## Bos taurus Synaptojanin-2-binding protein (SYNJ2BP)

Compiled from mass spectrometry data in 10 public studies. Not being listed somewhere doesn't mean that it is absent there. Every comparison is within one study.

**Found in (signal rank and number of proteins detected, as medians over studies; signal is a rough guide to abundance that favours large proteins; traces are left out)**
sperm  #530 of 1700 (3 studies, 430 to 1200)
4-6 cell embryo  #640 of 1600 (1 study)
embryo  #860 of 1700 (1 study)
8-12 cell embryo  #880 of 1600 (1 study)
testis  #1700 of 4400 (1 study)
myoblasts  #2200 of 4800 (1 study)
kidney  #2700 of 5200 (1 study)
granulosa cells  #2400 of 4100 (1 study)

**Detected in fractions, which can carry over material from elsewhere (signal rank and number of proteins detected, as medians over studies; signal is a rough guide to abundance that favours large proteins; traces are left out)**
heart, mitochondria  #290 of 3500 (1 study)